Title: Oryza sativa LOC_Os03g47610 (Os03g0679700 protein)

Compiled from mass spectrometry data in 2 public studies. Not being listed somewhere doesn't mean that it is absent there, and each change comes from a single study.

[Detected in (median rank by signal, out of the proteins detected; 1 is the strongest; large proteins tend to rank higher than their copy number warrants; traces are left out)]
- leaf (Oryza sativa with Magnaporthe oryzae) — #1100 of 2300 (1 study)
- shoot — #2200 of 4300 (1 study)
- shoot (Oryza sativa with Rhizoctonia solani) — #2600 of 4300 (1 study)